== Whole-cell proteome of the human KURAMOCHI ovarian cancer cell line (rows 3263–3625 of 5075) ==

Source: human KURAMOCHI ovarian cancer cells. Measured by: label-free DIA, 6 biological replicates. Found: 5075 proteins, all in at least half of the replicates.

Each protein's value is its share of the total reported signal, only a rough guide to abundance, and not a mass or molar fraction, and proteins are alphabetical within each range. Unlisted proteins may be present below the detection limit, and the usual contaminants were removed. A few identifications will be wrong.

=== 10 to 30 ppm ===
ATP-binding cassette sub-family B member 10, mitochondrial (ABCB10) [Q9NRK6]; Phosphatidylserine lipase ABHD16A (ABHD16A) [O95870]; Short/branched chain specific acyl-CoA dehydrogenase, mitochondrial (ACADSB) [P45954]; Axin interactor, dorsalization-associated protein (AIDA) [Q96BJ3]; Ferroptosis suppressor protein 1 (AIFM2) [Q9BRQ8]; A-kinase anchor protein 10, mitochondrial (AKAP10) [O43572]; A-kinase anchor protein 8-like (AKAP8L) [Q9ULX6]; RAC-beta serine/threonine-protein kinase (AKT2) [P31751]; Mitochondrial 10-formyltetrahydrofolate dehydrogenase (ALDH1L2) [Q3SY69]; RNA demethylase ALKBH5 (ALKBH5) [Q6P6C2]; Anaphase-promoting complex subunit 4 (ANAPC4) [Q9UJX5]; Anaphase-promoting complex subunit 7 (ANAPC7) [Q9UJX3]; Ankyrin repeat and SAM domain-containing protein 1A (ANKS1A) [Q92625]; AT-rich interactive domain-containing protein 1A (ARID1A) [O14497]; LisH domain-containing protein ARMC9 (ARMC9) [Q7Z3E5]; ASNSD1 upstream open reading frame protein (ASDURF) [L0R819]; Autophagy protein 5 (ATG5) [Q9H1Y0]; V-type proton ATPase subunit S1 (ATP6AP1) [Q15904].
ATP synthase mitochondrial F1 complex assembly factor 2 (ATPAF2) [Q8N5M1]; Methylglutaconyl-CoA hydratase, mitochondrial (AUH) [Q13825]; Beta-2-microglobulin (B2M) [P61769]; Galactosylgalactosylxylosylprotein 3-beta-glucuronosyltransferase 3 (B3GAT3) [O94766]; Beta-1,4-glucuronyltransferase 1 (B4GAT1) [O43505]; BAR/IMD domain-containing adapter protein 2-like 1 (BAIAP2L1) [Q9UHR4]; Breast cancer anti-estrogen resistance protein 1 (BCAR1) [P56945]; Pre-mRNA-splicing factor SPF27 (BCAS2) [O75934]; BET1 homolog (BET1) [O15155]; Protein bicaudal D homolog 2 (BICD2) [Q8TD16]; BMP-2-inducible protein kinase (BMP2K) [Q9NSY1]; Serine hydrolase BPHL (BPHL) [Q86WA6]; Ribosome biogenesis protein BRX1 homolog (BRIX1) [Q8TDN6]; TATA-binding protein-associated factor 172 (BTAF1) [O14981]; Protein BUD31 homolog (BUD31) [P41223]; Bystin (BYSL) [Q13895]; Protein C19orf12 (C19orf12) [Q9NSK7]; Splicing factor C9orf78 (C9orf78) [Q9NZ63].
Cell adhesion molecule 1 (CADM1) [Q9BY67]; Carbonyl reductase [NADPH] 3 (CBR3) [O75828]; Coiled-coil and C2 domain-containing protein 1A (CC2D1A) [Q6P1N0]; Coiled-coil domain-containing protein 127 (CCDC127) [Q96BQ5]; Coiled-coil domain-containing protein 50 (CCDC50) [Q8IVM0]; Mitochondrial potassium channel (CCDC51) [Q96ER9]; Cyclin-K (CCNK) [O75909]; Cyclin-Y-like protein 1 (CCNYL1) [Q8N7R7]; Cell division cycle protein 16 homolog (CDC16) [Q13042]; Pre-mRNA-processing factor 17 (CDC40) [O60508]; Serine/threonine-protein kinase MRCK alpha (CDC42BPA) [Q5VT25]; CDK5 regulatory subunit-associated protein 3 (CDK5RAP3) [Q96JB5]; Threonylcarbamoyladenosine tRNA methylthiotransferase (CDKAL1) [Q5VV42]; Chromodomain Y-like protein (CDYL) [Q9Y232]; Cingulin (CGN) [Q9P2M7]; Chromodomain-helicase-DNA-binding protein 9 (CHD9/CHD7) [Q3L8U1]; Charged multivesicular body protein 1a (CHMP1A) [Q9HD42]; Chromatin target of PRMT1 protein (CHTOP) [Q9Y3Y2].
Cytosolic iron-sulfur assembly component 2B (CIAO2B) [Q9Y3D0]; Cyclin-dependent kinases regulatory subunit 1 (CKS1B) [P61024]; H(+)/Cl(-) exchange transporter 7 (CLCN7) [P51798]; Polyribonucleotide 5'-hydroxyl-kinase Clp1 (CLP1) [Q92989]; Citramalyl-CoA lyase, mitochondrial (CLYBL) [Q8N0X4]; N-acylneuraminate cytidylyltransferase (CMAS) [Q8NFW8]; CCHC-type zinc finger nucleic acid binding protein (CNBP) [P62633]; Cytochrome c oxidase assembly factor 4 homolog, mitochondrial (COA4) [Q9NYJ1]; Conserved oligomeric Golgi complex subunit 3 (COG3) [Q96JB2]; Conserved oligomeric Golgi complex subunit 5 (COG5) [Q9UP83]; COP9 signalosome complex subunit 7a (COPS7A) [Q9UBW8]; Heme A synthase COX15 (COX15) [Q7KZN9]; Cleavage and polyadenylation specificity factor subunit 4 (CPSF4) [O95639]; Quinone oxidoreductase-like protein 1 (CRYZL1) [O95825]; Cystatin-C (CST3) [P01034]; Cystathionine gamma-lyase (CTH) [P32929]; CTTNBP2 N-terminal-like protein (CTTNBP2NL) [Q9P2B4]; Protein CUSTOS (CUSTOS) [Q96C57].
Lanosterol 14-alpha demethylase (CYP51A1) [Q16850]; Disabled homolog 2 (DAB2) [P98082]; ATP-dependent RNA helicase DDX24 (DDX24) [Q9GZR7]; Deoxyribose-phosphate aldolase (DERA) [Q9Y315]; Diacylglycerol O-acyltransferase 1 (DGAT1) [O75907]; Dihydroorotate dehydrogenase (quinone), mitochondrial (DHODH) [Q02127]; Deoxyhypusine synthase (DHPS) [P49366]; Dehydrogenase/reductase SDR family member 7B (DHRS7B) [Q6IAN0]; Putative ATP-dependent RNA helicase DHX57 (DHX57) [Q6P158]; DIS3-like exonuclease 2 (DIS3L2) [Q8IYB7]; DNA methyltransferase 1-associated protein 1 (DMAP1) [Q9NPF5]; DnaJ homolog subfamily B member 2 (DNAJB2) [P25686]; Deoxynucleotidyltransferase terminal-interacting protein 2 (DNTTIP2) [Q5QJE6]; Deoxyhypusine hydroxylase (DOHH) [Q9BU89]; Dolichol-phosphate mannosyltransferase subunit 3 (DPM3) [Q9P2X0]; Dual specificity protein phosphatase 23 (DUSP23) [Q9BVJ7]; Polycomb protein EED (EED) [O75530]; Histone-lysine N-methyltransferase EHMT2 (EHMT2) [Q96KQ7].
Eukaryotic translation initiation factor 1 (EIF1) [P41567]; Eukaryotic translation initiation factor 4E-binding protein 1 (EIF4EBP1) [Q13541]; Elongator complex protein 1 (ELP1) [O95163]; Endoplasmic reticulum membrane protein complex subunit 7 (EMC7) [Q9NPA0]; Echinoderm microtubule-associated protein-like 3 (EML3) [Q32P44]; Beta-enolase (ENO3) [P13929]; Band 4.1-like protein 1 (EPB41L1) [Q9H4G0]; Exocyst complex component 1 (EXOC1) [Q9NV70]; Exocyst complex component 5 (EXOC5) [O00471]; Exosome complex component 10 (EXOSC10) [Q01780]; Exosome complex component RRP40 (EXOSC3) [Q9NQT5]; Exosome complex component RRP41 (EXOSC4) [Q9NPD3]; Exosome complex component MTR3 (EXOSC6) [Q5RKV6]; Protein FAM136A (FAM136A) [Q96C01]; Fibulin-1 (FBLN1) [P23142]; Fibrillin-2 (FBN2) [P35556]; F-box only protein 4 (FBXO4) [Q9UKT5]; F-box only protein 7 (FBXO7) [Q9Y3I1].
Peptidyl-prolyl cis-trans isomerase FKBP7 (FKBP7) [Q9Y680]; Alpha-(1,6)-fucosyltransferase (FUT8) [Q9BYC5]; Frizzled-2 (FZD2) [Q14332]; Large ribosomal subunit protein mL64 (GADD45GIP1) [Q8TAE8]; N-acetylgalactosamine-6-sulfatase (GALNS) [P34059]; Glutamine amidotransferase-like class 1 domain-containing protein 1 (GATD1) [Q8NB37]; Gem-associated protein 4 (GEMIN4) [P57678]; FAD-linked sulfhydryl oxidase ALR (GFER) [P55789]; mRNA export factor GLE1 (GLE1) [Q53GS7]; Glucosamine 6-phosphate N-acetyltransferase (GNPNAT1) [Q96EK6]; Vesicle transport protein GOT1B (GOLT1B) [Q9Y3E0]; Golgi SNAP receptor complex member 2 (GOSR2) [O14653]; Glypican-1 (GPC1) [P35052]; Gephyrin (GPHN) [Q9NQX3]; GPN-loop GTPase 1 (GPN1) [Q9HCN4]; Alanine aminotransferase 2 (GPT2) [Q8TD30]; PTB domain-containing engulfment adapter protein 1 (GULP1) [Q9UBP9]; 2-hydroxyacyl-CoA lyase 1 (HACL1) [Q9UJ83].
Holocytochrome c-type synthase (HCCS) [P53701]; Histone deacetylase 7 (HDAC7) [Q8WUI4]; Haloacid dehalogenase-like hydrolase domain-containing 5 (HDHD5) [Q9BXW7]; HEAT repeat-containing protein 5A (HEATR5A) [Q86XA9]; Huntingtin-interacting protein 1 (HIP1) [O00291]; Hexokinase HKDC1 (HKDC1) [Q2TB90]; Protein Hook homolog 3 (HOOK3) [Q86VS8]; Inactive hydroxysteroid dehydrogenase-like protein 1 (HSDL1) [Q3SXM5]; Heat shock 70 kDa protein 13 (HSPA13) [P48723]; Protein HTATIP2 (HTATIP2) [Q9BUP3]; Intercellular adhesion molecule 1 (ICAM1) [P05362]; Intraflagellar transport protein 22 homolog (IFT22) [Q9H7X7]; Intraflagellar transport protein 74 homolog (IFT74) [Q96LB3]; Integrator complex subunit 12 (INTS12) [Q96CB8]; Integrator complex subunit 3 (INTS3) [Q68E01]; Iron-sulfur cluster assembly enzyme ISCU (ISCU) [Q9H1K1]; Intersectin-2 (ITSN2) [Q9NZM3]; Bifunctional arginine demethylase and lysyl-hydroxylase JMJD6 (JMJD6) [Q6NYC1].
Junctophilin-2 (JPH2) [Q9BR39]; BTB/POZ domain-containing protein KCTD12 (KCTD12) [Q96CX2]; ER lumen protein-retaining receptor 1 (KDELR1) [P24390]; Lysine-specific demethylase 3B (KDM3B) [Q7LBC6]; Kinesin-like protein KIF1B (KIF1B) [O60333]; Kinesin light chain 2 (KLC2) [Q9H0B6]; LINE-1 retrotransposable element ORF1 protein (L1RE1) [Q9UN81]; L-2-hydroxyglutarate dehydrogenase, mitochondrial (L2HGDH) [Q9H9P8]; Inner nuclear membrane protein Man1 (LEMD3) [Q9Y2U8]; DNA ligase 3 (LIG3) [P49916]; Latexin (LXN) [Q9BS40]; Cell growth-regulating nucleolar protein (LYAR) [Q9NX58]; Protein LZIC (LZIC) [Q8WZA0]; Core histone macro-H2A.2 (MACROH2A2) [Q9P0M6]; Dual specificity mitogen-activated protein kinase kinase 1 (MAP2K1) [Q02750]; Dual specificity mitogen-activated protein kinase kinase 4 (MAP2K4) [P45985]; Dual specificity mitogen-activated protein kinase kinase 6 (MAP2K6) [P52564]; Mitogen-activated protein kinase kinase kinase kinase 4 (MAP4K4) [O95819].
Serine/threonine-protein kinase MARK2 (MARK2) [Q7KZI7]; Misshapen-like kinase 1 (MINK1) [Q8N4C8]; Myeloid leukemia factor 2 (MLF2) [Q15773]; DNA mismatch repair protein Mlh1 (MLH1) [P40692]; Molybdopterin synthase catalytic subunit (MOCS2) [O96007]; ATPase MORC2 (MORC2) [Q9Y6X9]; DNA-3-methyladenine glycosylase (MPG) [P29372]; Mannose-6-phosphate isomerase (MPI) [P34949]; Myelin protein zero-like protein 1 (MPZL1) [O95297]; Small ribosomal subunit protein uS15m (MRPS15) [P82914]; Small ribosomal subunit protein mS40 (MRPS18B) [Q9Y676]; Small ribosomal subunit protein bS21m (MRPS21) [P82921]; Small ribosomal subunit protein mS35 (MRPS35) [P82673]; Small ribosomal subunit protein uS9m (MRPS9) [P82933]; Ribosome-recycling factor, mitochondrial (MRRF) [Q96E11]; Methylsterol monooxygenase 1 (MSMO1) [Q15800]; Poly(A) RNA polymerase, mitochondrial (MTPAP) [Q9NVV4]; Unconventional myosin-Ie (MYO1E) [Q12965].
N-alpha-acetyltransferase 16, NatA auxiliary subunit (NAA16/NAA15) [Q6N069]; NBAS subunit of NRZ tethering complex (NBAS) [A2RRP1]; Condensin complex subunit 1 (NCAPD2) [Q15021]; NADH dehydrogenase [ubiquinone] 1 alpha subcomplex subunit 13 (NDUFA13) [Q9P0J0]; NADH dehydrogenase [ubiquinone] iron-sulfur protein 8, mitochondrial (NDUFS8) [O00217]; Adaptin ear-binding coat-associated protein 1 (NECAP1) [Q8NC96]; Neogenin (NEO1) [Q92859]; Nicotinamide N-methyltransferase (NNMT) [P40261]; Nucleolar protein 4-like (NOL4L) [Q96MY1]; Nucleolar protein 9 (NOP9) [Q86U38]; Probable aminopeptidase NPEPL1 (NPEPL1) [Q8NDH3]; Nucleoplasmin-3 (NPM3) [O75607]; Ribosome biogenesis protein NSA2 homolog (NSA2) [O95478]; Cytosolic 5'-nucleotidase 3A (NT5C3A) [Q9H0P0]; 5'-nucleotidase domain-containing protein 2 (NT5DC2) [Q9H857]; Iron-sulfur cluster transfer protein NUBPL (NUBPL) [Q8TB37]; Nuclear ubiquitous casein and cyclin-dependent kinase substrate 1 (NUCKS1) [Q9H1E3]; Uridine diphosphate glucose pyrophosphatase NUDT14 (NUDT14) [O95848].
Acyl-coenzyme A diphosphatase NUDT19 (NUDT19) [A8MXV4]; Bis(5'-nucleosyl)-tetraphosphatase [asymmetrical] (NUDT2) [P50583]; FMR1-interacting protein NUFIP2 (NUFIP2) [Q7Z417]; Prolyl 3-hydroxylase OGFOD1 (OGFOD1) [Q8N543]; Oxysterol-binding protein-related protein 11 (OSBPL11) [Q9BXB4]; Oxysterol-binding protein-related protein 2 (OSBPL2) [Q9H1P3]; OTU domain-containing protein 4 (OTUD4) [Q01804]; Prolyl 3-hydroxylase 2 (P3H2) [Q8IVL5]; Paladin (PALD1) [Q9ULE6]; Protein PALS2 (PALS2) [Q9NZW5]; Protein mono-ADP-ribosyltransferase PARP4 (PARP4) [Q9UKK3]; Pre-B-cell leukemia transcription factor 1 (PBX1) [P40424]; Retinal rod rhodopsin-sensitive cGMP 3',5'-cyclic phosphodiesterase subunit delta (PDE6D) [O43924]; [Pyruvate dehydrogenase (acetyl-transferring)] kinase isozyme 1, mitochondrial (PDK1) [Q15118]; Sister chromatid cohesion protein PDS5 homolog A (PDS5A) [Q29RF7]; Phosphatidylinositol 4-kinase type 2-alpha (PI4K2A) [Q9BTU6]; Phosphatidylinositol 4-kinase alpha (PI4KA) [P42356]; Phosphatidylinositol 5-phosphate 4-kinase type-2 alpha (PIP4K2A) [P48426].
Cytosolic phospholipase A2 (PLA2G4A) [P47712]; Pleckstrin homology domain-containing family A member 5 (PLEKHA5) [Q9HAU0]; Pleckstrin homology domain-containing family O member 2 (PLEKHO2) [Q8TD55]; Xaa-Arg dipeptidase (PM20D2) [Q8IYS1]; DNA polymerase alpha catalytic subunit (POLA1) [P09884]; DNA polymerase delta subunit 3 (POLD3) [Q15054]; Peptidyl-prolyl cis-trans isomerase-like 3 (PPIL3) [Q9H2H8]; Protein phosphatase 1A (PPM1A) [P35813]; Protein phosphatase 1F (PPM1F) [P49593]; Protein phosphatase 1 regulatory subunit 12B (PPP1R12B) [O60237]; RelA-associated inhibitor (PPP1R13L) [Q8WUF5]; Phostensin (PPP1R18) [Q6NYC8]; Serine/threonine-protein phosphatase 2A 56 kDa regulatory subunit epsilon isoform (PPP2R5E) [Q16537]; Serine/threonine-protein phosphatase 4 regulatory subunit 3A (PPP4R3A) [Q6IN85]; Proline-rich protein PRCC (PRCC) [Q92733]; 5'-AMP-activated protein kinase subunit beta-1 (PRKAB1) [Q9Y478]; Protein arginine N-methyltransferase 3 (PRMT3) [O60678]; Ribose-phosphate pyrophosphokinase 2 (PRPS2) [P11908].
Phosphoribosyl pyrophosphate synthase-associated protein 2 (PRPSAP2) [O60256]; Pregnancy-specific beta-1-glycoprotein 8 (PSG8) [Q9UQ74]; Tyrosine-protein phosphatase non-receptor type 6 (PTPN6) [P29350]; Receptor-type tyrosine-protein phosphatase eta (PTPRJ) [Q12913]; 6-pyruvoyl tetrahydrobiopterin synthase (PTS) [Q03393]; Periodic tryptophan protein 2 homolog (PWP2) [Q15269]; Peroxidasin homolog (PXDN) [Q92626]; Queuosine 5'-phosphate N-glycosylase/hydrolase (QNG1) [Q5T6V5]; Transcriptional regulator QRICH1 (QRICH1) [Q2TAL8]; Glutamyl-tRNA(Gln) amidotransferase subunit A, mitochondrial (QRSL1) [Q9H0R6]; Sulfhydryl oxidase 2 (QSOX2) [Q6ZRP7]; Ras-related protein Rab-22A (RAB22A) [Q9UL26]; Ras-related protein Rab-7L1 (RAB29) [O14966]; Ras-related protein Ral-A (RALA) [P11233]; Ran-binding protein 6 (RANBP6) [O60518]; RNA binding protein fox-1 homolog 2 (RBFOX2) [O43251]; Pre-mRNA-splicing factor RBM22 (RBM22) [Q9NW64]; Reticulophagy regulator 3 (RETREG3) [Q86VR2].
Rhophilin-1 (RHPN1) [Q8TCX5]; Rapamycin-insensitive companion of mTOR (RICTOR) [Q6R327]; Receptor-interacting serine/threonine-protein kinase 2 (RIPK2) [O43353]; E3 ubiquitin-protein ligase RNF181 (RNF181) [Q9P0P0]; E3 ubiquitin-protein ligase BRE1A (RNF20) [Q5VTR2]; mRNA cap guanine-N(7) methyltransferase (RNMT) [O43148]; Protein XRP2 (RP2) [O75695]; Ribosome production factor 1 (RPF1) [Q9H9Y2]; Ribosome production factor 2 homolog (RPF2) [Q9H7B2]; Ribosomal protein uL30-like (RPL7L1) [Q6DKI1]; Reticulon-2 (RTN2) [O75298]; Protein Smaug homolog 2 (SAMD4B) [Q5PRF9]; Protein strawberry notch homolog 1 (SBNO1) [A3KN83]; SR-related and CTD-associated factor 8 (SCAF8) [Q9UPN6]; Secretory carrier-associated membrane protein 1 (SCAMP1) [O15126]; Stearoyl-CoA desaturase (SCD) [O00767]; Retinoid-inducible serine carboxypeptidase (SCPEP1) [Q9HB40]; Secernin-2 (SCRN2) [Q96FV2].
Syndecan-4 (SDC4) [P31431]; Succinate dehydrogenase cytochrome b560 subunit, mitochondrial (SDHC) [Q99643]; SEC14-like protein 2 (SEC14L2) [O76054]; Protein transport protein Sec24B (SEC24B) [O95487]; Selenoprotein M (SELENOM) [Q8WWX9]; Semaphorin-3C (SEMA3C) [Q99985]; SH3KBP1-binding protein 1 (SHKBP1) [Q8TBC3]; Sigma non-opioid intracellular receptor 1 (SIGMAR1) [Q99720]; Nucleotide exchange factor SIL1 (SIL1) [Q9H173]; Long-chain fatty acid transport protein 3 (SLC27A3) [Q5K4L6]; Sodium-dependent phosphate transport protein 2B (SLC34A2) [O95436]; Choline transporter-like protein 1 (SLC44A1) [Q8WWI5]; Large neutral amino acids transporter small subunit 1 (SLC7A5) [Q01650]; STE20-like serine/threonine-protein kinase (SLK) [Q9H2G2]; SWI/SNF-related matrix-associated actin-dependent regulator of chromatin subfamily D member 2 (SMARCD2) [Q92925]; Acid sphingomyelinase-like phosphodiesterase 3b (SMPDL3B) [Q92485]; Histone-lysine N-methyltransferase SMYD3 (SMYD3) [Q9H7B4]; U4/U6.U5 small nuclear ribonucleoprotein 27 kDa protein (SNRNP27) [Q8WVK2].
Sorting nexin-17 (SNX17) [Q15036]; Sorting nexin-5 (SNX5) [Q9Y5X3]; Sclerostin domain-containing protein 1 (SOSTDC1) [Q6X4U4]; Sperm-associated antigen 7 (SPAG7) [O75391]; Spermatogenesis-associated protein 20 (SPATA20) [Q8TB22]; Kinetochore protein Spc24 (SPC24) [Q8NBT2]; Sepiapterin reductase (SPR) [P35270]; SPRY domain-containing protein 7 (SPRYD7) [Q5W111]; Squalene monooxygenase (SQLE) [Q14534]; Sequestosome-1 (SQSTM1) [Q13501]; Steroid receptor RNA activator 1 (SRA1) [Q9HD15]; Splicing regulatory glutamine/lysine-rich protein 1 (SREK1) [Q8WXA9]; Signal recognition particle 19 kDa protein (SRP19) [P09132]; Serine/arginine-rich splicing factor 5 (SRSF5) [Q13243]; Serine/threonine-protein kinase 4 (STK4/STK3) [Q13043]; Syntaxin-6 (STX6) [O43752]; Sin3 histone deacetylase corepressor complex component SDS3 (SUDS3) [Q9H7L9]; SUN domain-containing protein 1 (SUN1) [O94901].
Sushi domain-containing protein 2 (SUSD2) [Q9UGT4]; Symplekin (SYMPK) [Q92797]; Syncoilin (SYNC) [Q9H7C4]; tRNA (guanosine(18)-2'-O)-methyltransferase TARBP1 (TARBP1) [Q13395]; Teneurin-4 (TENM4) [Q6N022]; Thrombospondin-1 (THBS1) [P07996]; THUMP domain-containing protein 1 (THUMPD1) [Q9NXG2]; Tight junction-associated protein 1 (TJAP1) [Q5JTD0]; Transmembrane 7 superfamily member 3 (TM7SF3) [Q9NS93]; Translation machinery-associated protein 16 (TMA16) [Q96EY4]; Protein lifeguard 3 (TMBIM1) [Q969X1]; Transmembrane emp24 domain-containing protein 5 (TMED5) [Q9Y3A6]; BOS complex subunit TMEM147 (TMEM147) [Q9BVK8]; Transmembrane protein 14C (TMEM14C) [Q9P0S9]; Transmembrane protein 245 (TMEM245) [Q9H330]; Thiol S-methyltransferase TMT1B (TMT1B) [Q6UX53]; Target of EGR1 protein 1 (TOE1) [Q96GM8]; E3 ubiquitin-protein ligase TRIM32 (TRIM32) [Q13049].
Activating signal cointegrator 1 (TRIP4) [Q15650]; Thiosulfate:glutathione sulfurtransferase (TSTD1) [Q8NFU3]; Tetratricopeptide repeat protein 9C (TTC9C) [Q8N5M4]; Gamma-tubulin complex component 2 (TUBGCP2) [Q9BSJ2]; Gamma-taxilin (TXLNG) [Q9NUQ3]; Thioredoxin domain-containing protein 9 (TXNDC9) [O14530]; Ubiquitin-conjugating enzyme E2 C (UBE2C) [O00762]; (E3-independent) E2 ubiquitin-conjugating enzyme (UBE2O) [Q9C0C9]; Ubiquilin-4 (UBQLN4) [Q9NRR5]; Uridine-cytidine kinase 2 (UCK2) [Q9BZX2]; Cytochrome b-c1 complex subunit 6, mitochondrial (UQCRH) [P07919]; Ubiquitin carboxyl-terminal hydrolase 15 (USP15) [Q9Y4E8]; Ubiquitin carboxyl-terminal hydrolase 24 (USP24) [Q9UPU5]; U3 small nucleolar RNA-associated protein 15 homolog (UTP15) [Q8TED0]; Something about silencing protein 10 (UTP3) [Q9NQZ2]; Protein VAC14 homolog (VAC14) [Q08AM6]; Vesicle-associated membrane protein 7 (VAMP7) [P51809]; Valine--tRNA ligase, mitochondrial (VARS2) [Q5ST30].
Vacuolar protein sorting-associated protein 18 homolog (VPS18) [Q9P253]; Vacuolar protein sorting-associated protein 28 homolog (VPS28) [Q9UK41]; Vacuolar protein sorting-associated protein 33A (VPS33A) [Q96AX1]; Vacuolar protein sorting-associated protein 37A (VPS37A) [Q8NEZ2]; Vacuolar protein sorting-associated protein 52 homolog (VPS52) [Q8N1B4]; Vacuolar protein sorting-associated protein 8 homolog (VPS8) [Q8N3P4]; Wings apart-like protein homolog (WAPL) [Q7Z5K2]; Tryptophan--tRNA ligase, mitochondrial (WARS2) [Q9UGM6]; WASH complex subunit 2A (WASHC2A) [Q641Q2]; WD repeat-containing protein 36 (WDR36) [Q8NI36]; tRNA (guanine-N(7)-)-methyltransferase non-catalytic subunit WDR4 (WDR4) [P57081]; WW domain-containing transcription regulator protein 1 (WWTR1) [Q9GZV5]; 5'-3' exoribonuclease 1 (XRN1) [Q8IZH2]; Xyloside xylosyltransferase 1 (XXYLT1) [Q8NBI6]; Y-box-binding protein 3 (YBX3) [P16989]; Protein YIPF5 (YIPF5) [Q969M3]; Zinc finger CCHC domain-containing protein 8 (ZCCHC8) [Q6NZY4]; Cytoplasmic 60S subunit biogenesis factor ZNF622 (ZNF622) [Q969S3].
Zinc finger protein 706 (ZNF706) [Q9Y5V0]; Zinc finger HIT domain-containing protein 2 (ZNHIT2) [Q9UHR6]; E3 ubiquitin-protein ligase ZNRF2 (ZNRF2) [Q8NHG8].